Ube2m (NEDD8-conjugating enzyme Ubc12) in Mus musculus (entries 1 to 210 of 420)

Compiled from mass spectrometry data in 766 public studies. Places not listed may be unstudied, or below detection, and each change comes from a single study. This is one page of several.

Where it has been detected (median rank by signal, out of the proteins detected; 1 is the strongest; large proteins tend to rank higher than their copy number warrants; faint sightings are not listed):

- cultured hippocampal neurons — #170 of 4400 (1 study)
- late 2-cell embryo — #220 of 5200 (2 studies, 200 to 240)
- late 1-cell embryo — #240 of 5200 (2 studies, 210 to 260)
- MII oocytes — #270 of 5200 (3 studies, 200 to 570)
- primary neurons — #500 of 9200 (1 study)
- germinal vesicle oocytes — #320 of 3800 (2 studies, 210 to 440)
- cancer-associated fibroblasts — #390 of 5500 (1 study)
- metaphase II oocytes — #210 of 1600 (1 study)
- round spermatids — #420 of 6100 (2 studies, 400 to 450)
- BMA3.1A7 cells — #430 of 5500 (1 study)
- 8-cell embryo — #270 of 1900 (4 studies, 220 to 440)
- E0771 cells — #510 of 6000 (1 study)
- morula — #330 of 2400 (4 studies, 280 to 610)
- mini-oocytes — #520 of 6000 (1 study)
- oocytes — #310 of 2000 (9 studies, middle half 230 to 580)
- cardiac outflow tract — #570 of 6200 (1 study)
- full-grown oocytes — #410 of 3200 (2 studies, 350 to 470)
- blastocyst — #480 of 4200 (5 studies, 360 to 1100)
- 1-cell embryo — #340 of 2000 (2 studies, 200 to 480)
- 4-cell embryo — #320 of 1700 (4 studies, 180 to 480)
- RAW264.7 cells — #550 of 5100 (4 studies, 460 to 980)
- circle of Willis — #500 of 4000 (1 study)
- 2-cell embryo — #340 of 1800 (2 studies, 200 to 490)
- inhibitory forebrain neurons — #490 of 3800 (1 study)
- embryo — #590 of 5400 (2 studies, 270 to 900)
- pancreatic epithelial cells — #600 of 5400 (1 study)
- tenocytes — #650 of 6200 (1 study)
- midbrain — #610 of 5100 (1 study)
- intestinal crypts — #560 of 4100 (1 study)
- glomeruli — #880 of 9700 (1 study)
- peripheral nerve — #490 of 2900 (1 study)
- MH22a cells — #720 of 6300 (1 study)
- immortalized bone marrow-derived macrophages — #600 of 4400 (5 studies, 510 to 3100)
- IMG microglial cells — #820 of 7700 (2 studies, 720 to 920)
- C2C12 cells — #730 of 6100 (2 studies, 580 to 870)
- testis — #650 of 4800 (10 studies, middle half 440 to 930)
- Hoxb8-derived macrophages — #680 of 5100 (2 studies, 660 to 700)
- spinal cord stem cell cultures — #680 of 4900 (1 study)
- CGR8 cells — #770 of 6000 (1 study)
- J774A.1 cells — #760 of 5900 (1 study)
- brainstem — #700 of 5000 (2 studies, 550 to 850)
- small intestine — #780 of 6000 (2 studies, 610 to 940)
- peritoneal macrophages — #840 of 6800 (1 study)
- leukemia stem cells — #800 of 6100 (2 studies, 710 to 890)
- KPK cells — #620 of 3700 (1 study)
- γδT17 cells — #810 of 6100 (1 study)
- ventral tegmental area — #600 of 3200 (1 study)
- neocortex — #750 of 5100 (1 study)
- cortical neurons — #740 of 4900 (9 studies, middle half 600 to 1100)
- splenic red pulp macrophages — #850 of 6400 (1 study)
- thymus — #940 of 7800 (3 studies, 810 to 1100)
- macrophages — #800 of 5500 (2 studies, 700 to 890)
- bEnd.3 cells — #800 of 5300 (2 studies, 530 to 1100)
- hematopoietic progenitor cells — #890 of 6600 (1 study)
- neural retina — #870 of 6200 (2 studies, 790 to 940)
- CD4+ T cells — #860 of 6100 (9 studies, middle half 670 to 1200)
- neuroblastoma tumor — #1000 of 8200 (2 studies, 750 to 1300)
- CD8+ T cells — #890 of 6500 (15 studies, middle half 690 to 1000)
- lens — #620 of 3100 (2 studies, 500 to 740)
- rod photoreceptors — #370 of 1100 (1 study)
- nucleus accumbens — #680 of 3600 (2 studies, 670 to 690)
- embryonic cerebral cortex — #900 of 6200 (2 studies, 820 to 970)
- pluripotent stem cells — #960 of 7000 (1 study)
- naive CD4+ T cells — #720 of 3800 (3 studies, 610 to 1300)
- natural killer cells — #780 of 4600 (2 studies, 460 to 1100)
- ovary — #970 of 6900 (2 studies, 660 to 1300)
- sciatic nerve — #870 of 5500 (6 studies, 370 to 2000)
- stomach — #1000 of 7700 (3 studies, 880 to 1300)
- mast cells — #960 of 6600 (1 study)
- B16 cells — #880 of 5600 (1 study)
- CT26 cells — #540 of 2100 (1 study)
- marginal zone B cells — #830 of 4900 (1 study)
- splenic marginal zone B cells — #830 of 4900 (1 study)
- spinal cord neural stem cells — #890 of 5400 (1 study)
- MPC3 cells — #610 of 2500 (1 study)
- cone photoreceptors — #410 of 1100 (1 study)
- skin fibroblasts — #890 of 5400 (1 study)
- thoracic aorta — #1100 of 7900 (1 study)
- hypothalamus — #760 of 3900 (9 studies, middle half 470 to 910)
- left atrium — #890 of 5300 (2 studies, 560 to 1200)
- Hepa 1-6 cells — #960 of 6100 (2 studies, 430 to 1500)
- soleus muscle — #800 of 4200 (7 studies, 440 to 1300)
- MEF cells — #880 of 5100 (1 study)
- small cell lung cancer cells — #930 of 5700 (1 study)
- pancreatic cancer cells — #1000 of 7100 (1 study)
- right atrium — #920 of 5500 (2 studies, 530 to 1300)
- right ventricle — #860 of 4800 (4 studies, 570 to 1200)
- gastrocnemius muscle — #730 of 3400 (5 studies, 500 to 850)
- Ba/F3 cells — #880 of 4900 (3 studies, 860 to 1100)
- Hoxb8 progenitor cells — #870 of 4800 (1 study)
- embryonic fibroblasts — #870 of 4800 (26 studies, middle half 760 to 1200)
- head — #960 of 5800 (1 study)
- C2C12 myotubes — #770 of 3700 (4 studies, 250 to 1300)
- muscle stem cells — #970 of 5900 (2 studies, 600 to 1300)
- cytotoxic T cells — #1000 of 6600 (5 studies, 800 to 1400)
- skeletal muscle — #720 of 3300 (15 studies, middle half 670 to 890)
- GT1-7 cells — #780 of 3700 (1 study)
- extensor digitorum longus muscle — #750 of 3400 (2 studies, 560 to 930)
- calvarial osteoblasts — #900 of 4800 (1 study)
- renal proximal tubule cells — #580 of 2000 (1 study)
- diaphragm — #1000 of 6100 (1 study)
- somites — #1100 of 7500 (1 study)
- lung adenocarcinoma cells — #980 of 5500 (1 study)
- kidney tubules — #1000 of 6100 (2 studies, 930 to 1100)
- hippocampal neurons — #1100 of 7300 (2 studies, 900 to 1400)
- striatum — #950 of 5100 (9 studies, middle half 800 to 1300)
- cerebellum — #900 of 4500 (10 studies, middle half 740 to 1100)
- muscle — #790 of 3500 (2 studies, 640 to 930)
- cultured microglia — #1100 of 7000 (1 study)
- cerebral cortex — #900 of 4500 (15 studies, middle half 790 to 1200)
- prostate — #740 of 3100 (2 studies, 730 to 750)
- T cells — #950 of 5100 (4 studies, 710 to 2100)
- Hoxb8-FL cells — #690 of 2600 (1 study)
- BV-2 cells — #1100 of 6000 (5 studies, 700 to 2300)
- frontal cortex — #1000 of 5400 (2 studies, 800 to 1200)
- preCFU-E bone marrow progenitors — #910 of 4400 (1 study)
- oocytes and preimplantation embryos — #710 of 2600 (1 study)
- spleen — #1100 of 6300 (12 studies, middle half 890 to 1500)
- anterior presomitic mesoderm — #1200 of 7500 (1 study)
- AML12 cells — #880 of 4100 (3 studies, 640 to 950)
- olfactory bulb — #840 of 3600 (3 studies, 540 to 840)
- adipose tissue — #1100 of 6500 (1 study)
- NIH-3T3 cells — #980 of 4900 (7 studies, 780 to 2100)
- MutuDC cells — #1100 of 6400 (1 study)
- rectus femoris muscle — #730 of 2700 (1 study)
- blood basophils — #860 of 3700 (1 study)
- spinal cord — #810 of 3300 (5 studies, 420 to 900)
- lens fiber cells — #680 of 2300 (1 study)
- kidney glomerulus — #1300 of 8800 (1 study)
- left ventricle — #980 of 4700 (6 studies, 560 to 1600)
- immortalized macrophages — #840 of 3400 (2 studies, 460 to 1200)
- peritoneal mast cells — #980 of 4700 (1 study)
- thalamus — #1400 of 8800 (1 study)
- dentate gyrus — #900 of 3800 (2 studies, 630 to 1200)
- blood progenitor cells — #1300 of 8300 (1 study)
- posterior presomitic mesoderm — #1300 of 7400 (1 study)
- pre-B cells — #810 of 3100 (1 study)
- femur — #1200 of 6200 (1 study)
- intestine — #1100 of 6000 (4 studies, 960 to 1500)
- B16-F10 cells — #1300 of 7400 (1 study)
- embryonic stem cells — #1000 of 5000 (25 studies, middle half 730 to 1500)
- retina — #980 of 4400 (13 studies, middle half 780 to 1000)
- brain — #1000 of 4700 (44 studies, middle half 780 to 1400)
- liver sinusoidal endothelial cells — #1200 of 6500 (1 study)
- podocytes — #1100 of 5500 (2 studies, 550 to 1700)
- bone marrow-derived macrophages — #1100 of 5100 (11 studies, middle half 870 to 1400)
- cortical cultures — #980 of 4200 (1 study)
- bone marrow pro/pre-B cells — #980 of 4200 (1 study)
- lung fibroblasts — #1300 of 7100 (1 study)
- neural progenitor cells — #740 of 2400 (3 studies, 620 to 760)
- hepatoma cells — #1400 of 8600 (1 study)
- Paneth cells (Mus musculus with Salmonella enterica) — #1000 of 4600 (1 study)
- hippocampal graft (Homo sapiens with Mus musculus) — #1300 of 7600 (1 study)
- quadriceps muscle — #850 of 3100 (3 studies, 760 to 1800)
- tibialis anterior muscle — #680 of 2000 (3 studies, 660 to 1300)
- preMegE bone marrow progenitors — #1000 of 4200 (1 study)
- pelvis — #1200 of 6100 (1 study)
- activated CD4+ T cells — #1100 of 4600 (2 studies, 1000 to 1100)
- flexor digitorum brevis muscle — #630 of 1700 (1 study)
- Neuro-2a cells — #1300 of 6900 (3 studies, 930 to 1300)
- pancreas — #1300 of 7000 (3 studies, 1300 to 1400)
- bone marrow — #1000 of 4400 (4 studies, 980 to 1100)
- cortical cultures (Mus musculus with Human alphaherpesvirus 1) — #1000 of 4100 (1 study)
- gonadal white adipocytes — #1400 of 7600 (1 study)
- prefrontal cortex — #1200 of 5600 (4 studies, 710 to 1700)
- mammary tumor cells — #820 of 2800 (2 studies, 770 to 880)
- hippocampus — #1000 of 4200 (44 studies, middle half 790 to 1200)
- paw skin — #1300 of 6900 (2 studies, 810 to 1800)
- LLC cells — #1200 of 5500 (1 study)
- forearm bone — #1300 of 6400 (1 study)
- B cells — #1200 of 6000 (3 studies, 1100 to 3100)
- submandibular gland — #990 of 3900 (1 study)
- microglia — #1200 of 6000 (9 studies, middle half 1200 to 1400)
- jejunum — #1200 of 5400 (3 studies, 1000 to 3600)
- tail tendon — #770 of 2300 (1 study)
- pancreatic islets — #1200 of 5900 (5 studies, 1200 to 1600)
- lung tumor — #1100 of 5000 (2 studies, 910 to 1400)
- Paneth cells — #1100 of 4600 (1 study)
- LM3 cells — #1200 of 5800 (1 study)
- medial prefrontal cortex — #800 of 2400 (1 study)
- heart — #990 of 3700 (32 studies, middle half 810 to 1200)
- bone marrow inflammatory monocytes — #1300 of 6700 (1 study)
- spinal cord macrophages — #1500 of 8400 (1 study)
- RIL-175 cells — #730 of 1900 (1 study)
- AML cells — #1300 of 5600 (1 study)
- pancreatic cancer organoids — #1200 of 5100 (1 study)
- preosteoclasts — #1300 of 5600 (1 study)
- embryo head — #1400 of 7400 (1 study)
- heart left ventricle — #850 of 2500 (8 studies, middle half 710 to 930)
- KP-1 cells — #1000 of 3600 (1 study)
- 3T3-L1 adipocytes — #930 of 3000 (1 study)
- large intestine — #1500 of 7300 (1 study)
- peritoneal exudate cells — #1200 of 4700 (1 study)
- kidney — #1300 of 5500 (22 studies, middle half 1000 to 1500)
- CLU177 cells — #1100 of 4100 (1 study)
- retinal progenitor cells — #1200 of 4700 (1 study)
- Hoxb8-derived neutrophils — #1100 of 3900 (1 study)
- subcutaneous adipose tissue — #1400 of 6200 (2 studies, 1300 to 1400)
- gonadal adipose tissue — #1400 of 6400 (1 study)
- spleen B cells — #1300 of 5900 (2 studies, 1200 to 1500)
- spleen T cells — #1000 of 3300 (1 study)
- lymph node T cells — #1500 of 7000 (1 study)
- hippocampal CA pyramidal cell layer — #1100 of 3800 (1 study)
- corpus callosum — #1300 of 5100 (2 studies, 1200 to 1400)
- neural stem cells — #1100 of 4000 (3 studies, 390 to 1400)
- blood myeloid cells — #1400 of 6000 (1 study)
- subcutaneous white adipose tissue — #1400 of 6100 (3 studies, 810 to 1400)
- reticulocytes — #810 of 2000 (1 study)
- epididymal white adipose tissue — #1300 of 5500 (4 studies, 900 to 1400)
- astrocytes — #1500 of 6800 (2 studies, 1100 to 1900)